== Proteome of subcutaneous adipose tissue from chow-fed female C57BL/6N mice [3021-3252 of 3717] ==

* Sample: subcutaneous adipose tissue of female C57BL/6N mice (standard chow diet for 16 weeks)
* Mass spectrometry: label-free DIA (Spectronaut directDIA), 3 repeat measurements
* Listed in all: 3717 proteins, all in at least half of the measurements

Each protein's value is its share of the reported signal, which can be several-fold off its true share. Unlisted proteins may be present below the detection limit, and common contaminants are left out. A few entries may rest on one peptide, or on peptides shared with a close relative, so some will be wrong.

* Hpd [P49429] | 12 ppm
* Exosc7 [Q9D0M0] | 12 ppm
* Ttc1 [Q91Z38] | 12 ppm
* Maged1 [Q9QYH6] | 12 ppm
* Prnp [P04925] | 12 ppm
* Ciao2b [Q9D187] | 12 ppm
* Dnaja4 [Q9JMC3] | 12 ppm
* Ptp4a2 [O70274] | 12 ppm
* Tmed2 [Q9R0Q3] | 12 ppm
* Exosc4 [Q921I9] | 12 ppm
* Rcn3 [Q8BH97] | 12 ppm
* Mybbp1a [Q7TPV4] | 12 ppm
* Tgoln1 [Q62313] | 12 ppm
* Nudt12 [Q9DCN1] | 12 ppm
* Snx17 [Q8BVL3] | 12 ppm
* Pacsin1 [Q61644] | 12 ppm
* Rab3gap1 [Q80UJ7] | 12 ppm
* Trim56 [Q80VI1] | 12 ppm
* Ptgr1 [Q91YR9] | 12 ppm
* Agk [Q9ESW4] | 12 ppm
* Sparc [P07214] | 12 ppm
* Mt2 [P02798] | 12 ppm
* Rbm15 [Q0VBL3] | 12 ppm
* Lancl2 [Q9JJK2] | 12 ppm
* Arhgap25 [Q8BYW1] | 12 ppm
* Tpd52 [Q62393] | 12 ppm
* Mprip [P97434] | 12 ppm
* Snx7 [Q9CY18] | 12 ppm
* Atpaf1 [Q811I0] | 12 ppm
* Irak4 [Q8R4K2] | 12 ppm
* Nfkbia [Q9Z1E3] | 12 ppm
* Iglc2 [P01844] | 12 ppm
* Mia3 [Q8BI84] | 12 ppm
* Sptb [P15508] | 12 ppm
* Hycc1 [Q6P9N1] | 12 ppm
* Ctdsp1 [P58466] | 12 ppm
* Abca9 [Q8K449] | 12 ppm
* Carnmt1 [Q80UY1] | 12 ppm
* Nde1 [Q9CZA6] | 12 ppm
* Trappc9 [Q3U0M1] | 12 ppm
* Ggh [Q9Z0L8] | 12 ppm
* Ptprm [P28828] | 12 ppm
* Tmx1 [Q8VBT0] | 12 ppm
* Pawr [Q925B0] | 12 ppm
* Rabep2 [Q91WG2] | 12 ppm
* Golga4 [Q91VW5] | 12 ppm
* Clic5 [Q8BXK9] | 12 ppm
* Tbce [Q8CIV8] | 12 ppm
* Zdhhc5 [Q8VDZ4] | 12 ppm
* Rasa3 [Q60790] | 12 ppm
* Acap2 [Q6ZQK5] | 12 ppm
* Sh3pxd2a [O89032] | 12 ppm
* Tbcd [Q8BYA0] | 12 ppm
* Rp2 [Q9EPK2] | 12 ppm
* Faf2 [Q3TDN2] | 12 ppm
* Fmr1 [P35922] | 12 ppm
* Pofut2 [Q8VHI3] | 12 ppm
* Iars1 [Q8BU30] | 12 ppm
* Cd151 [O35566] | 12 ppm
* Ccm2 [Q8K2Y9] | 12 ppm
* Yipf3 [Q3UDR8] | 12 ppm
* Nufip2 [Q5F2E7] | 12 ppm
* Lman2l [P59481] | 12 ppm
* Rufy1 [Q8BIJ7] | 12 ppm
* Poldip2 [Q91VA6] | 12 ppm
* P3h1 [Q3V1T4] | 12 ppm
* Rbm12 [Q8R4X3] | 12 ppm
* Rbm25 [B2RY56] | 12 ppm
* Ghitm [Q91VC9] | 12 ppm
* Nt5c2 [Q3V1L4] | 12 ppm
* Farsa [Q8C0C7] | 12 ppm
* Nudt7 [Q99P30] | 12 ppm
* Mrpl55 [Q9CZ83] | 12 ppm
* Rbp7 [Q9EPC5] | 12 ppm
* Rad50 [P70388] | 12 ppm
* Rai14 [Q9EP71] | 12 ppm
* Klhl22 [Q99JN2] | 12 ppm
* Gstm6 [O35660] | 11 ppm
* Myo6 [Q64331] | 11 ppm
* Scrn2 [Q8VCA8] | 11 ppm
* Emc1 [Q8C7X2] | 11 ppm
* Pelo [Q80X73] | 11 ppm
* Rnasel [Q05921] | 11 ppm
* Akr1c6 [P70694] | 11 ppm
* Gtf2i [Q9ESZ8] | 11 ppm
* Lpgat1 [Q91YX5] | 11 ppm
* Plcg1 [Q62077] | 11 ppm
* Atpaf2 [Q91YY4] | 11 ppm
* Tbc1d9b [Q5SVR0] | 11 ppm
* Rplp2 [P99027] | 11 ppm
* Myom1 [Q62234] | 11 ppm
* Irgq [Q8VIM9] | 11 ppm
* Ythdf1 [P59326] | 11 ppm
* Rab32 [Q9CZE3] | 11 ppm
* Znf330 [Q922H9] | 11 ppm
* Ube2o [Q6ZPJ3] | 11 ppm
* Nudt4 [Q8R2U6] | 11 ppm
* Ca6 [P18761] | 11 ppm
* Pef1 [Q8BFY6] | 11 ppm
* Ints4 [Q8CIM8] | 11 ppm
* Cyp2f2 [P33267] | 11 ppm
* Atp1a4 [Q9WV27] | 11 ppm
* Hpcal1 [P62748] | 11 ppm
* Rer1 [Q9CQU3] | 11 ppm
* Lpcat3 [Q91V01] | 11 ppm
* Ilf3 [Q9Z1X4] | 11 ppm
* Ank1 [Q02357] | 11 ppm
* Dnajb1 [Q9QYJ3] | 11 ppm
* Dock11 [A2AF47] | 11 ppm
* Gucy1b1 [O54865] | 11 ppm
* Lsg1 [Q3UM18] | 11 ppm
* Rpl18a [P62717] | 11 ppm
* Zc3h4 [Q6ZPZ3] | 11 ppm
* Rab22a [P35285] | 11 ppm
* Ppp5c [Q60676] | 11 ppm
* Smc3 [Q9CW03] | 11 ppm
* Ppcdc [Q8BZB2] | 11 ppm
* Plbd1 [Q8VCI0] | 11 ppm
* Pgm3 [Q9CYR6] | 11 ppm
* Usp10 [P52479] | 11 ppm
* Anapc1 [P53995] | 11 ppm
* Sec62 [Q8BU14] | 11 ppm
* Nrp1 [P97333] | 11 ppm
* Clint1 [Q99KN9] | 11 ppm
* Aldh5a1 [Q8BWF0] | 11 ppm
* Trappc6b [Q9D289] | 11 ppm
* Bccip [Q9CWI3] | 11 ppm
* Ndrg3 [Q9QYF9] | 11 ppm
* Tbc1d5 [Q80XQ2] | 11 ppm
* App [P12023] | 11 ppm
* Dhx32 [Q8BZS9] | 11 ppm
* Eif2b5 [Q8CHW4] | 11 ppm
* Hemk2 [Q6SKR2] | 11 ppm
* Gnmt [Q9QXF8] | 11 ppm
* Cpsf2 [O35218] | 11 ppm
* Mrpl49 [Q9CQ40] | 11 ppm
* Eif1 [P48024] | 11 ppm
* Glb1 [P23780] | 11 ppm
* Ppp4r1 [Q8K2V1] | 11 ppm
* Acss3 [Q14DH7] | 11 ppm
* Hgfac [Q9R098] | 10 ppm
* Jmjd7 [P0C872] | 10 ppm
* Irgm1 [Q60766] | 10 ppm
* Ctps2 [P70303] | 10 ppm
* Rpl24 [Q8BP67] | 10 ppm
* Sec23ip [Q6NZC7] | 10 ppm
* Mthfd1l [Q3V3R1] | 10 ppm
* Vps35l [Q8BWQ6] | 10 ppm
* Tmed9 [Q99KF1] | 10 ppm
* Adi1 [Q99JT9] | 10 ppm
* Pi4ka [E9Q3L2] | 10 ppm
* Rad21 [Q61550] | 10 ppm
* Washc2 [Q6PGL7] | 10 ppm
* Tspan31 [Q9CQ88] | 10 ppm
* Lcat [P16301] | 10 ppm
* Trnt1 [Q8K1J6] | 10 ppm
* Ptms [Q9D0J8] | 10 ppm
* Mtx1 [P47802] | 10 ppm
* Sting1 [Q3TBT3] | 10 ppm
* Ddrgk1 [Q80WW9] | 10 ppm
* Ank2 [Q8C8R3] | 10 ppm
* Rcbtb2 [Q99LJ7] | 10 ppm
* Stam [P70297] | 10 ppm
* Stard5 [Q9EPQ7] | 10 ppm
* Pla2g15 [Q8VEB4] | 10 ppm
* Reps2 [Q80XA6] | 10 ppm
* Trim32 [Q8CH72] | 10 ppm
* Prkrip1 [Q9CWV6] | 10 ppm
* Prrc2a [Q7TSC1] | 10 ppm
* Uba5 [Q8VE47] | 10 ppm
* Sh3bp1 [P55194] | 10 ppm
* Exoc8 [Q6PGF7] | 10 ppm
* Rpl10 [Q6ZWV3] | 10 ppm
* Larp4b [Q6A0A2] | 10 ppm
* Ngly1 [Q9JI78] | 10 ppm
* Cfdp1 [O88271] | 10 ppm
* Slc36a2 [Q8BHK3] | 10 ppm
* Ckap4 [Q8BMK4] | 10 ppm
* Vps45 [P97390] | 10 ppm
* Q6PIU9, Uncharacterized protein FLJ45252 homolog | 10 ppm
* Eif2ak2 [Q03963] | 9.9 ppm
* Adamtsl4 [Q80T21] | 9.9 ppm
* Mb [P04247] | 9.9 ppm
* Cnnm3 [Q32NY4] | 9.9 ppm
* Srp19 [Q9D7A6] | 9.9 ppm
* Psmg1 [Q9JK23] | 9.8 ppm
* Vwa8 [Q8CC88] | 9.8 ppm
* Abhd12 [Q99LR1] | 9.8 ppm
* Fmo5 [P97872] | 9.8 ppm
* Pbld1 [Q9DCG6] | 9.8 ppm
* Rabep1 [O35551] | 9.8 ppm
* Pitpna [P53810] | 9.8 ppm
* Slc7a6os [Q7TPE5] | 9.8 ppm
* Stk38 [Q91VJ4] | 9.8 ppm
* Mtif2 [Q91YJ5] | 9.7 ppm
* Fam177a1 [Q8BR63] | 9.7 ppm
* Selenof [Q9ERR7] | 9.7 ppm
* Mup2 [P11589] | 9.7 ppm
* Man2a1 [P27046] | 9.7 ppm
* Eif1a [Q60872] | 9.6 ppm
* Mmp3 [P28862] | 9.6 ppm
* Atad3a [Q925I1] | 9.6 ppm
* Coq7 [P97478] | 9.6 ppm
* Stambp [Q9CQ26] | 9.6 ppm
* Trim3 [Q9R1R2] | 9.6 ppm
* Adss1 [P28650] | 9.6 ppm
* Phkb [Q7TSH2] | 9.5 ppm
* Sts [P50427] | 9.5 ppm
* Cd47 [Q61735] | 9.5 ppm
* Myzap [Q3UIJ9] | 9.5 ppm
* Vldlr [P98156] | 9.5 ppm
* Shc1 [P98083] | 9.5 ppm
* Tom1 [O88746] | 9.5 ppm
* Ylpm1 [Q9R0I7] | 9.5 ppm
* Erbin [Q80TH2] | 9.5 ppm
* Vps4a [Q8VEJ9] | 9.5 ppm
* Lars1 [Q8BMJ2] | 9.4 ppm
* Carm1 [Q9WVG6] | 9.4 ppm
* Cfap43 [E9Q7R9] | 9.4 ppm
* Dnajb4 [Q9D832] | 9.4 ppm
* Lad1 [P57016] | 9.4 ppm
* Tpm2 [P58774] | 9.3 ppm
* Ado [Q6PDY2] | 9.3 ppm
* Cisd2 [Q9CQB5] | 9.3 ppm
* Slmap [Q3URD3] | 9.3 ppm
* Camk2g [Q923T9] | 9.3 ppm
* Fmo2 [Q8K2I3] | 9.3 ppm
* Syde1 [Q9DBZ9] | 9.2 ppm
* Calcoco1 [Q8CGU1] | 9.2 ppm
* Ncor1 [Q60974] | 9.2 ppm
* Mtatp8 [P03930] | 9.2 ppm
* Zc3h15 [Q3TIV5] | 9.1 ppm